# Protein abundance in serum-starved human D425 medulloblastoma cells (rows 1–365 of 6586)

D425 is a human medulloblastoma cell line, derived from a paediatric cerebellar tumour. The cells were starved of serum overnight, given the solvent DMSO for an hour, then PBS for five minutes, and their whole proteome was measured by isobaric-tag mass spectrometry. They serve as the unstimulated baseline for experiments on growth-factor signalling through FGF receptors.

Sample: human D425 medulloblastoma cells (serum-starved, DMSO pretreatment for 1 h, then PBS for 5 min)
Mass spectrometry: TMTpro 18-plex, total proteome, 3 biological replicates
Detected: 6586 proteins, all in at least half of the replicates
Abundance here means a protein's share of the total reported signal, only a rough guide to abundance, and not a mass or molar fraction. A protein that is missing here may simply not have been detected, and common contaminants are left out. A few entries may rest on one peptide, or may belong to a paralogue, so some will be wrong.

1. H2AX Histone H2AX [P16104]	1.7%
2. GAPDH Glyceraldehyde-3-phosphate dehydrogenase [P04406]	1.3%
3. HSP90AB1 Heat shock protein HSP 90-beta [P08238]	1.2%
4. H2BC13 Histone H2B type 1-L [Q99880]	1.1%
5. HSPD1 60 kDa heat shock protein, mitochondrial [P10809]	0.92%
6. EEF2 Elongation factor 2 [P13639]	0.8%
7. NCL Nucleolin [P19338]	0.8%
8. ENO1 Alpha-enolase [P06733]	0.74%
9. PPIA Peptidyl-prolyl cis-trans isomerase A [P62937]	0.71%
10. ALDOA Fructose-bisphosphate aldolase A [P04075]	0.69%
11. NPM1 Nucleophosmin [P06748]	0.67%
12. PRDX1 Peroxiredoxin-1 [Q06830]	0.67%
13. PKM Pyruvate kinase PKM [P14618]	0.66%
14. HSPA8 Heat shock cognate 71 kDa protein [P11142]	0.63%
15. HNRNPA2B1 Heterogeneous nuclear ribonucleoproteins A2/B1 [P22626]	0.62%
16. EEF1A1 Elongation factor 1-alpha 1 [P68104]	0.61%
17. HSP90AA1 Heat shock protein HSP 90-alpha [P07900]	0.59%
18. FASN Fatty acid synthase [P49327]	0.52%
19. HSPE1 10 kDa heat shock protein, mitochondrial [P61604]	0.52%
20. H1-4 Histone H1.4 [P10412]	0.51%
21. HNRNPU Heterogeneous nuclear ribonucleoprotein U [Q00839]	0.5%
22. ACTB Actin, cytoplasmic 1 [P60709]	0.5%
23. HNRNPM Heterogeneous nuclear ribonucleoprotein M [P52272]	0.47%
24. STMN1 Stathmin [P16949]	0.45%
25. H4C1 Histone H4 [P62805]	0.42%
26. HNRNPK Heterogeneous nuclear ribonucleoprotein K [P61978]	0.4%
27. PGK1 Phosphoglycerate kinase 1 [P00558]	0.38%
28. HSP90B1 Endoplasmin [P14625]	0.37%
29. ATP5F1A ATP synthase F(1) complex subunit alpha, mitochondrial [P25705]	0.37%
30. TUBA1A Tubulin alpha-1A chain [Q71U36]	0.36%
31. FLNA Filamin-A [P21333]	0.35%
32. TPI1 Triosephosphate isomerase [P60174]	0.35%
33. STIP1 Stress-induced-phosphoprotein 1 [P31948]	0.33%
34. NONO Non-POU domain-containing octamer-binding protein [Q15233]	0.32%
35. TUBB4B Tubulin beta-4B chain [P68371]	0.31%
36. RPL3 Large ribosomal subunit protein uL3 [P39023]	0.3%
37. CFL1 Cofilin-1 [P23528]	0.3%
38. HNRNPC Heterogeneous nuclear ribonucleoproteins C1/C2 [P07910]	0.29%
39. HSPA5 Endoplasmic reticulum chaperone BiP [P11021]	0.29%
40. VCP Transitional endoplasmic reticulum ATPase [P55072]	0.28%
41. CALR Calreticulin [P27797]	0.28%
42. RBMX RNA-binding motif protein, X chromosome [P38159]	0.27%
43. PRKDC DNA-dependent protein kinase catalytic subunit [P78527]	0.26%
44. PABPC1 Polyadenylate-binding protein 1 [P11940]	0.25%
45. LDHA L-lactate dehydrogenase A chain [P00338]	0.25%
46. RPS3 Small ribosomal subunit protein uS3 [P23396]	0.24%
47. MATR3 Matrin-3 [P43243]	0.23%
48. HSPA9 Stress-70 protein, mitochondrial [P38646]	0.23%
49. MDH1 Malate dehydrogenase, cytoplasmic [P40925]	0.23%
50. HSPA1B Heat shock 70 kDa protein 1B [P0DMV9]	0.23%
51. VIM Vimentin [P08670]	0.23%
52. PHB2 Prohibitin-2 [Q99623]	0.23%
53. RPS3A Small ribosomal subunit protein eS1 [P61247]	0.22%
54. RPL6 Large ribosomal subunit protein eL6 [Q02878]	0.22%
55. DDX21 Nucleolar RNA helicase 2 [Q9NR30]	0.21%
56. HSPA4 Heat shock 70 kDa protein 4 [P34932]	0.21%
57. SFPQ Splicing factor, proline- and glutamine-rich [P23246]	0.21%
58. RPS4X Small ribosomal subunit protein eS4, X isoform [P62701]	0.2%
59. SPTAN1 Spectrin alpha chain, non-erythrocytic 1 [Q13813]	0.2%
60. PARP1 Poly [ADP-ribose] polymerase 1 [P09874]	0.2%
61. CCT8 T-complex protein 1 subunit theta [P50990]	0.2%
62. NME2 Nucleoside diphosphate kinase B [P22392]	0.2%
63. DYNC1H1 Cytoplasmic dynein 1 heavy chain 1 [Q14204]	0.19%
64. RPS2 Small ribosomal subunit protein uS5 [P15880]	0.19%
65. TRIM28 Transcription intermediary factor 1-beta [Q13263]	0.19%
66. RPS11 Small ribosomal subunit protein uS17 [P62280]	0.18%
67. KHSRP Far upstream element-binding protein 2 [Q92945]	0.18%
68. ACLY ATP-citrate synthase [P53396]	0.18%
69. ATP5F1B ATP synthase F(1) complex subunit beta, mitochondrial [P06576]	0.18%
70. MYH9 Myosin-9 [P35579]	0.18%
71. TUFM Elongation factor Tu, mitochondrial [P49411]	0.18%
72. YWHAZ 14-3-3 protein zeta/delta [P63104]	0.18%
73. EIF3A Eukaryotic translation initiation factor 3 subunit A [Q14152]	0.18%
74. PCBP1 Poly(rC)-binding protein 1 [Q15365]	0.18%
75. P4HB Protein disulfide-isomerase [P07237]	0.17%
76. PTBP1 Polypyrimidine tract-binding protein 1 [P26599]	0.17%
77. RPL13 Large ribosomal subunit protein eL13 [P26373]	0.17%
78. LMNB2 Lamin-B2 [Q03252]	0.17%
79. EPRS1 Bifunctional glutamate/proline--tRNA ligase [P07814]	0.17%
80. SND1 Staphylococcal nuclease domain-containing protein 1 [Q7KZF4]	0.17%
81. TBCA Tubulin-specific chaperone A [O75347]	0.17%
82. RPS9 Small ribosomal subunit protein uS4 [P46781]	0.17%
83. NUMA1 Nuclear mitotic apparatus protein 1 [Q14980]	0.16%
84. RPS5 Small ribosomal subunit protein uS7 [P46782]	0.16%
85. HNRNPR Heterogeneous nuclear ribonucleoprotein R [O43390]	0.16%
86. GOT2 Aspartate aminotransferase, mitochondrial [P00505]	0.16%
87. PPIB Peptidyl-prolyl cis-trans isomerase B [P23284]	0.16%
88. RPL7A Large ribosomal subunit protein eL8 [P62424]	0.16%
89. RRBP1 Ribosome-binding protein 1 [Q9P2E9]	0.16%
90. RPL4 Large ribosomal subunit protein uL4 [P36578]	0.16%
91. HMGN2 Non-histone chromosomal protein HMG-17 [P05204]	0.16%
92. H3-3A Histone H3.3 [P84243]	0.15%
93. TKT Transketolase [P29401]	0.15%
94. MACF1 Microtubule-actin cross-linking factor 1, isoforms 1/2/3/4/5 [Q9UPN3]	0.15%
95. PDIA4 Protein disulfide-isomerase A4 [P13667]	0.15%
96. RPL13A Large ribosomal subunit protein uL13 [P40429]	0.15%
97. PHB1 Prohibitin 1 [P35232]	0.15%
98. HMGA1 High mobility group protein HMG-I/HMG-Y [P17096]	0.14%
99. CANX Calnexin [P27824]	0.14%
100. CCT5 T-complex protein 1 subunit epsilon [P48643]	0.14%
101. PCBP2 Poly(rC)-binding protein 2 [Q15366]	0.14%
102. EIF4G1 Eukaryotic translation initiation factor 4 gamma 1 [Q04637]	0.14%
103. EEF1B2 Elongation factor 1-beta [P24534]	0.14%
104. PA2G4 Proliferation-associated protein 2G4 [Q9UQ80]	0.14%
105. TPR Nucleoprotein TPR [P12270]	0.14%
106. EIF4A1 Eukaryotic initiation factor 4A-I [P60842]	0.14%
107. PARK7 Parkinson disease protein 7 [Q99497]	0.14%
108. RPL12 Large ribosomal subunit protein uL11 [P30050]	0.14%
109. RPL5 Large ribosomal subunit protein uL18 [P46777]	0.14%
110. DDX5 Probable ATP-dependent RNA helicase DDX5 [P17844]	0.14%
111. GSTP1 Glutathione S-transferase P [P09211]	0.13%
112. TCP1 T-complex protein 1 subunit alpha [P17987]	0.13%
113. LDHB L-lactate dehydrogenase B chain [P07195]	0.13%
114. AHCY Adenosylhomocysteinase [P23526]	0.13%
115. RPS18 Small ribosomal subunit protein uS13 [P62269]	0.13%
116. NPEPPS Puromycin-sensitive aminopeptidase [P55786]	0.13%
117. ILF3 Interleukin enhancer-binding factor 3 [Q12906]	0.13%
118. DHX9 ATP-dependent RNA helicase A [Q08211]	0.13%
119. CCT2 T-complex protein 1 subunit beta [P78371]	0.13%
120. EZR Ezrin [P15311]	0.13%
121. SPTBN1 Spectrin beta chain, non-erythrocytic 1 [Q01082]	0.13%
122. NOLC1 Nucleolar and coiled-body phosphoprotein 1 [Q14978]	0.13%
123. RPL19 Large ribosomal subunit protein eL19 [P84098]	0.13%
124. SMC3 Structural maintenance of chromosomes protein 3 [Q9UQE7]	0.13%
125. TLN1 Talin-1 [Q9Y490]	0.13%
126. VDAC1 Non-selective voltage-gated ion channel VDAC1 [P21796]	0.13%
127. RSL1D1 Ribosomal L1 domain-containing protein 1 [O76021]	0.13%
128. XRCC6 X-ray repair cross-complementing protein 6 [P12956]	0.13%
129. RPS13 Small ribosomal subunit protein uS15 [P62277]	0.12%
130. SNRNP200 U5 small nuclear ribonucleoprotein 200 kDa helicase [O75643]	0.12%
131. PDIA3 Protein disulfide-isomerase A3 [P30101]	0.12%
132. CCT3 T-complex protein 1 subunit gamma [P49368]	0.12%
133. ALDH18A1 Delta-1-pyrroline-5-carboxylate synthase [P54886]	0.12%
134. PRDX2 Peroxiredoxin-2 [P32119]	0.12%
135. RPS24 Small ribosomal subunit protein eS24 [P62847]	0.12%
136. HMGB1 High mobility group protein B1 [P09429]	0.12%
137. EEF1G Elongation factor 1-gamma [P26641]	0.12%
138. RPN1 Dolichyl-diphosphooligosaccharide--protein glycosyltransferase subunit 1 [P04843]	0.12%
139. H1-5 Histone H1.5 [P16401]	0.12%
140. GCN1 Stalled ribosome sensor GCN1 [Q92616]	0.12%
141. ACAT1 Acetyl-CoA acetyltransferase, mitochondrial [P24752]	0.12%
142. MAP1B Microtubule-associated protein 1B [P46821]	0.12%
143. TOP1 DNA topoisomerase 1 [P11387]	0.11%
144. HMGB2 High mobility group protein B2 [P26583]	0.11%
145. SRSF3 Serine/arginine-rich splicing factor 3 [P84103]	0.11%
146. SLC25A3 Solute carrier family 25 member 3 [Q00325]	0.11%
147. RDX Radixin [P35241]	0.11%
148. MAP4 Microtubule-associated protein 4 [P27816]	0.11%
149. RCN1 Reticulocalbin-1 [Q15293]	0.11%
150. IDH1 Isocitrate dehydrogenase [NADP] cytoplasmic [O75874]	0.11%
151. PYCR1 Pyrroline-5-carboxylate reductase 1, mitochondrial [P32322]	0.11%
152. MCM6 DNA replication licensing factor MCM6 [Q14566]	0.11%
153. RPL26 Large ribosomal subunit protein uL24 [P61254]	0.11%
154. TCOF1 Treacle protein [Q13428]	0.11%
155. LMNB1 Lamin-B1 [P20700]	0.11%
156. CLTC Clathrin heavy chain 1 [Q00610]	0.11%
157. SSB Lupus La protein [P05455]	0.11%
158. FLNB Filamin-B [O75369]	0.11%
159. VDAC2 Non-selective voltage-gated ion channel VDAC2 [P45880]	0.11%
160. RPS10 Small ribosomal subunit protein eS10 [P46783]	0.11%
161. TXN Thioredoxin [P10599]	0.11%
162. RPLP2 Large ribosomal subunit protein P2 [P05387]	0.11%
163. RCC2 Protein RCC2 [Q9P258]	0.11%
164. SH3BGRL Adapter SH3BGRL [O75368]	0.11%
165. FEN1 Flap endonuclease 1 [P39748]	0.11%
166. RPS6 Small ribosomal subunit protein eS6 [P62753]	0.11%
167. RACK1 Small ribosomal subunit protein RACK1 [P63244]	0.11%
168. SLC25A5 ADP/ATP translocase 2 [P05141]	0.1%
169. IMMT MICOS complex subunit MIC60 [Q16891]	0.1%
170. VCL Vinculin [P18206]	0.1%
171. PLEC Plectin [Q15149]	0.1%
172. PPP2R1A Serine/threonine-protein phosphatase 2A 65 kDa regulatory subunit A alpha isoform [P30153]	0.1%
173. SMC1A Structural maintenance of chromosomes protein 1A [Q14683]	0.1%
174. LRPPRC Leucine-rich PPR motif-containing protein, mitochondrial [P42704]	0.1%
175. TLN2 Talin-2 [Q9Y4G6]	0.1%
176. KTN1 Kinectin [Q86UP2]	0.1%
177. PAICS Bifunctional phosphoribosylaminoimidazole carboxylase/phosphoribosylaminoimidazole succinocarboxamide synthetase [P22234]	0.1%
178. PSMD3 26S proteasome non-ATPase regulatory subunit 3 [O43242]	0.1%
179. XRCC5 X-ray repair cross-complementing protein 5 [P13010]	0.1%
180. SERBP1 SERPINE1 mRNA-binding protein 1 [Q8NC51]	0.1%
181. PHGDH D-3-phosphoglycerate dehydrogenase [O43175]	0.1%
182. GARS1 Glycine--tRNA ligase [P41250]	0.098%
183. COPB2 Coatomer subunit beta' [P35606]	0.098%
184. TPM4 Tropomyosin alpha-4 chain [P67936]	0.098%
185. GDI2 Rab GDP dissociation inhibitor beta [P50395]	0.097%
186. SAFB Scaffold attachment factor B1 [Q15424]	0.097%
187. RBM14 RNA-binding protein 14 [Q96PK6]	0.097%
188. NUDC Nuclear migration protein nudC [Q9Y266]	0.096%
189. KHDRBS1 KH domain-containing, RNA-binding, signal transduction-associated protein 1 [Q07666]	0.096%
190. FKBP4 Peptidyl-prolyl cis-trans isomerase FKBP4 [Q02790]	0.096%
191. AARS1 Alanine--tRNA ligase, cytoplasmic [P49588]	0.095%
192. RPL10 Large ribosomal subunit protein uL16 [P27635]	0.094%
193. CLIC1 Chloride intracellular channel protein 1 [O00299]	0.094%
194. RPS16 Small ribosomal subunit protein uS9 [P62249]	0.093%
195. HNRNPDL Heterogeneous nuclear ribonucleoprotein D-like [O14979]	0.093%
196. MIF Macrophage migration inhibitory factor [P14174]	0.093%
197. RPL23 Large ribosomal subunit protein uL14 [P62829]	0.093%
198. FH Fumarate hydratase, mitochondrial [P07954]	0.093%
199. DDX46 Probable ATP-dependent RNA helicase DDX46 [Q7L014]	0.091%
200. SET Protein SET [Q01105]	0.091%
201. ATP5PD ATP synthase peripheral stalk subunit d, mitochondrial [O75947]	0.09%
202. RPL18A Large ribosomal subunit protein eL20 [Q02543]	0.09%
203. BSG Basigin [P35613]	0.09%
204. DBI Acyl-CoA-binding protein [P07108]	0.09%
205. DDX3X ATP-dependent RNA helicase DDX3X [O00571]	0.089%
206. PSMB1 Proteasome subunit beta type-1 [P20618]	0.089%
207. TFRC Transferrin receptor protein 1 [P02786]	0.088%
208. RPL24 Large ribosomal subunit protein eL24 [P83731]	0.088%
209. MTHFD1 C-1-tetrahydrofolate synthase, cytoplasmic [P11586]	0.088%
210. EIF4B Eukaryotic translation initiation factor 4B [P23588]	0.088%
211. MDH2 Malate dehydrogenase, mitochondrial [P40926]	0.088%
212. COPA Coatomer subunit alpha [P53621]	0.087%
213. GPI Glucose-6-phosphate isomerase [P06744]	0.087%
214. FUS RNA-binding protein FUS [P35637]	0.087%
215. RPS27A Ubiquitin-ribosomal protein eS31 fusion protein [P62979]	0.087%
216. CCT7 T-complex protein 1 subunit eta [Q99832]	0.087%
217. EIF3C Eukaryotic translation initiation factor 3 subunit C [Q99613]	0.087%
218. SRSF1 Serine/arginine-rich splicing factor 1 [Q07955]	0.086%
219. UCHL1 Ubiquitin carboxyl-terminal hydrolase isozyme L1 [P09936]	0.086%
220. PGAM1 Phosphoglycerate mutase 1 [P18669]	0.086%
221. PRDX6 Peroxiredoxin-6 [P30041]	0.085%
222. SF3B3 Splicing factor 3B subunit 3 [Q15393]	0.085%
223. RAB1B Ras-related protein Rab-1B [Q9H0U4]	0.084%
224. RPL28 Large ribosomal subunit protein eL28 [P46779]	0.083%
225. GANAB Neutral alpha-glucosidase AB [Q14697]	0.082%
226. PTMA Prothymosin alpha [P06454]	0.082%
227. CALM3 Calmodulin-3 [P0DP25]	0.082%
228. HNRNPA1 Heterogeneous nuclear ribonucleoprotein A1 [P09651]	0.082%
229. CAD Multifunctional protein CAD [P27708]	0.082%
230. TOMM70 Mitochondrial import receptor subunit TOM70 [O94826]	0.082%
231. SF3B2 Splicing factor 3B subunit 2 [Q13435]	0.081%
232. EPB41L2 Band 4.1-like protein 2 [O43491]	0.081%
233. YWHAH 14-3-3 protein eta [Q04917]	0.08%
234. MCM3 DNA replication licensing factor MCM3 [P25205]	0.08%
235. RPL7 Large ribosomal subunit protein uL30 [P18124]	0.08%
236. HNRNPH1 Heterogeneous nuclear ribonucleoprotein H [P31943]	0.079%
237. HADHA Trifunctional enzyme subunit alpha, mitochondrial [P40939]	0.079%
238. UBA1 Ubiquitin-like modifier-activating enzyme 1 [P22314]	0.079%
239. IMPDH2 Inosine-5'-monophosphate dehydrogenase 2 [P12268]	0.079%
240. RPL21 Large ribosomal subunit protein eL21 [P46778]	0.079%
241. PRPF19 Pre-mRNA-processing factor 19 [Q9UMS4]	0.079%
242. MCM7 DNA replication licensing factor MCM7 [P33993]	0.079%
243. DDX39B Spliceosome RNA helicase DDX39B [Q13838]	0.079%
244. SF3B1 Splicing factor 3B subunit 1 [O75533]	0.079%
245. FUBP1 Far upstream element-binding protein 1 [Q96AE4]	0.079%
246. RANBP2 E3 SUMO-protein ligase RanBP2 [P49792]	0.079%
247. RPL10A Large ribosomal subunit protein uL1 [P62906]	0.078%
248. HNRNPL Heterogeneous nuclear ribonucleoprotein L [P14866]	0.078%
249. HMGB3 High mobility group protein B3 [O15347]	0.078%
250. UBTF Nucleolar transcription factor 1 [P17480]	0.078%
251. SRSF6 Serine/arginine-rich splicing factor 6 [Q13247]	0.078%
252. TOP2A DNA topoisomerase 2-alpha [P11388]	0.077%
253. SMAP Small acidic protein [O00193]	0.077%
254. DDX1 ATP-dependent RNA helicase DDX1 [Q92499]	0.077%
255. CDC37 Hsp90 co-chaperone Cdc37 [Q16543]	0.076%
256. ADAR Double-stranded RNA-specific adenosine deaminase [P55265]	0.076%
257. HSPH1 Heat shock protein 105 kDa [Q92598]	0.075%
258. PRPF8 Pre-mRNA-processing-splicing factor 8 [Q6P2Q9]	0.075%
259. KIF5B Kinesin-1 heavy chain [P33176]	0.075%
260. YWHAE 14-3-3 protein epsilon [P62258]	0.075%
261. ATP1A1 Sodium/potassium-transporting ATPase subunit alpha-1 [P05023]	0.074%
262. BCLAF1 Bcl-2-associated transcription factor 1 [Q9NYF8]	0.074%
263. SMARCA5 SWI/SNF-related matrix-associated actin-dependent regulator of chromatin subfamily A member 5 [O60264]	0.073%
264. RPL22 Large ribosomal subunit protein eL22 [P35268]	0.073%
265. MCM4 DNA replication licensing factor MCM4 [P33991]	0.073%
266. YBX1 Y-box-binding protein 1 [P67809]	0.073%
267. HDLBP Vigilin [Q00341]	0.073%
268. ATIC Bifunctional purine biosynthesis protein ATIC [P31939]	0.073%
269. USP14 Ubiquitin carboxyl-terminal hydrolase 14 [P54578]	0.073%
270. MCM2 DNA replication licensing factor MCM2 [P49736]	0.073%
271. DYNLL1 Dynein light chain 1, cytoplasmic [P63167]	0.072%
272. TFG Protein TFG [Q92734]	0.072%
273. CLTA Clathrin light chain A [P09496]	0.072%
274. VARS1 Valine--tRNA ligase [P26640]	0.072%
275. ACTN4 Alpha-actinin-4 [O43707]	0.071%
276. SHMT2 Serine hydroxymethyltransferase, mitochondrial [P34897]	0.071%
277. KARS1 Lysine--tRNA ligase [Q15046]	0.071%
278. EEA1 Early endosome antigen 1 [Q15075]	0.071%
279. DARS1 Aspartate--tRNA ligase, cytoplasmic [P14868]	0.071%
280. HNRNPD Heterogeneous nuclear ribonucleoprotein D0 [Q14103]	0.07%
281. EEF1D Elongation factor 1-delta [P29692]	0.07%
282. SYNCRIP Heterogeneous nuclear ribonucleoprotein Q [O60506]	0.07%
283. LMAN1 Protein ERGIC-53 [P49257]	0.07%
284. IGF2BP1 Insulin-like growth factor 2 mRNA-binding protein 1 [Q9NZI8]	0.07%
285. IARS1 Isoleucine--tRNA ligase, cytoplasmic [P41252]	0.069%
286. RAD50 DNA repair protein RAD50 [Q92878]	0.069%
287. YARS1 Tyrosine--tRNA ligase, cytoplasmic [P54577]	0.069%
288. SMC2 Structural maintenance of chromosomes protein 2 [O95347]	0.069%
289. CSDE1 Cold shock domain-containing protein E1 [O75534]	0.069%
290. SRSF2 Serine/arginine-rich splicing factor 2 [Q01130]	0.068%
291. COTL1 Coactosin-like protein [Q14019]	0.068%
292. GOLGB1 Golgin subfamily B member 1 [Q14789]	0.068%
293. LONP1 Lon protease homolog, mitochondrial [P36776]	0.068%
294. NKRF NF-kappa-B-repressing factor [O15226]	0.067%
295. LBR Delta(14)-sterol reductase LBR [Q14739]	0.067%
296. RPL23A Large ribosomal subunit protein uL23 [P62750]	0.067%
297. TRAP1 Heat shock protein 75 kDa, mitochondrial [Q12931]	0.067%
298. PUF60 Poly(U)-binding-splicing factor PUF60 [Q9UHX1]	0.067%
299. CCT6A T-complex protein 1 subunit zeta [P40227]	0.066%
300. RPN2 Dolichyl-diphosphooligosaccharide--protein glycosyltransferase subunit 2 [P04844]	0.066%
301. TRA2B Transformer-2 protein homolog beta [P62995]	0.066%
302. SUPT16H FACT complex subunit SPT16 [Q9Y5B9]	0.066%
303. HNRNPF Heterogeneous nuclear ribonucleoprotein F [P52597]	0.065%
304. NARS1 Asparagine--tRNA ligase, cytoplasmic [O43776]	0.065%
305. PSMD2 26S proteasome non-ATPase regulatory subunit 2 [Q13200]	0.065%
306. HNRNPA0 Heterogeneous nuclear ribonucleoprotein A0 [Q13151]	0.065%
307. DDB1 DNA damage-binding protein 1 [Q16531]	0.065%
308. RPS23 Small ribosomal subunit protein uS12 [P62266]	0.064%
309. WDR1 WD repeat-containing protein 1 [O75083]	0.064%
310. HSPA4L Heat shock 70 kDa protein 4L [O95757]	0.064%
311. SORD Sorbitol dehydrogenase [Q00796]	0.064%
312. RPL8 Large ribosomal subunit protein uL2 [P62917]	0.064%
313. RPLP0 Large ribosomal subunit protein uL10 [P05388]	0.064%
314. ATP5F1C ATP synthase F(1) complex subunit gamma, mitochondrial [P36542]	0.064%
315. BCAP31 B-cell receptor-associated protein 31 [P51572]	0.064%
316. ATAD3A ATPase family AAA domain-containing protein 3A [Q9NVI7]	0.064%
317. LARP1 La-related protein 1 [Q6PKG0]	0.063%
318. EIF3B Eukaryotic translation initiation factor 3 subunit B [P55884]	0.063%
319. H3-7 Histone H3-7 [Q5TEC6]	0.062%
320. HUWE1 E3 ubiquitin-protein ligase HUWE1 [Q7Z6Z7]	0.062%
321. ACACA Acetyl-CoA carboxylase 1 [Q13085]	0.062%
322. RARS1 Arginine--tRNA ligase, cytoplasmic [P54136]	0.062%
323. U2AF2 Splicing factor U2AF 65 kDa subunit [P26368]	0.061%
324. PSMC1 26S proteasome regulatory subunit 4 [P62191]	0.061%
325. HYOU1 Hypoxia up-regulated protein 1 [Q9Y4L1]	0.061%
326. LAP3 Cytosol aminopeptidase [P28838]	0.061%
327. VAPA Vesicle-associated membrane protein-associated protein A [Q9P0L0]	0.061%
328. SRP14 Signal recognition particle 14 kDa protein [P37108]	0.06%
329. ERP29 Endoplasmic reticulum resident protein 29 [P30040]	0.06%
330. EIF1AX Eukaryotic translation initiation factor 1A, X-chromosomal [P47813]	0.06%
331. BUB3 Mitotic checkpoint protein BUB3 [O43684]	0.06%
332. CAPRIN1 Caprin-1 [Q14444]	0.06%
333. GART Trifunctional purine biosynthetic protein adenosine-3 [P22102]	0.06%
334. CAND1 Cullin-associated NEDD8-dissociated protein 1 [Q86VP6]	0.06%
335. RPS19 Small ribosomal subunit protein eS19 [P39019]	0.06%
336. ACO2 Aconitate hydratase, mitochondrial [Q99798]	0.059%
337. RPL32 Large ribosomal subunit protein eL32 [P62910]	0.059%
338. PPM1G Protein phosphatase 1G [O15355]	0.059%
339. PSMA5 Proteasome subunit alpha type-5 [P28066]	0.059%
340. RUVBL2 RuvB-like 2 [Q9Y230]	0.059%
341. CHD4 Chromodomain-helicase-DNA-binding protein 4 [Q14839]	0.059%
342. GLUD1 Glutamate dehydrogenase 1, mitochondrial [P00367]	0.059%
343. DNM1L Dynamin-1-like protein [O00429]	0.059%
344. QARS1 Glutamine--tRNA ligase [P47897]	0.059%
345. PRRC2C Protein PRRC2C [Q9Y520]	0.058%
346. PCNA Proliferating cell nuclear antigen [P12004]	0.058%
347. HNRNPH3 Heterogeneous nuclear ribonucleoprotein H3 [P31942]	0.058%
348. CKAP4 Cytoskeleton-associated protein 4 [Q07065]	0.058%
349. LARS1 Leucine--tRNA ligase, cytoplasmic [Q9P2J5]	0.058%
350. ANXA5 Annexin A5 [P08758]	0.057%
351. UBA2 SUMO-activating enzyme subunit 2 [Q9UBT2]	0.057%
352. RPL37 Large ribosomal subunit protein eL37 [P61927]	0.057%
353. RPS20 Small ribosomal subunit protein uS10 [P60866]	0.057%
354. COX5A Cytochrome c oxidase subunit 5A, mitochondrial [P20674]	0.057%
355. TALDO1 Transaldolase [P37837]	0.057%
356. MCM5 DNA replication licensing factor MCM5 [P33992]	0.057%
357. SF3A1 Splicing factor 3A subunit 1 [Q15459]	0.056%
358. EIF5B Eukaryotic translation initiation factor 5B [O60841]	0.056%
359. ABCF1 ATP-binding cassette sub-family F member 1 [Q8NE71]	0.056%
360. RPS21 Small ribosomal subunit protein eS21 [P63220]	0.056%
361. RPL29 Large ribosomal subunit protein eL29 [P47914]	0.056%
362. AK2 Adenylate kinase 2, mitochondrial [P54819]	0.056%
363. ARHGDIA Rho GDP-dissociation inhibitor 1 [P52565]	0.056%
364. SRRM2 Serine/arginine repetitive matrix protein 2 [Q9UQ35]	0.055%
365. SLK STE20-like serine/threonine-protein kinase [Q9H2G2]	0.055%

The most abundant proteins are those expected of a fast-growing cultured cell: histones, glycolytic enzymes such as GAPDH, ENO1, ALDOA and PKM, and chaperones including HSP90AB1, HSPD1 and HSPA8. Stathmin (STMN1) and fatty acid synthase also rank high, in line with a proliferating tumour line. The values are each protein's share of the total measured signal, not absolute amounts.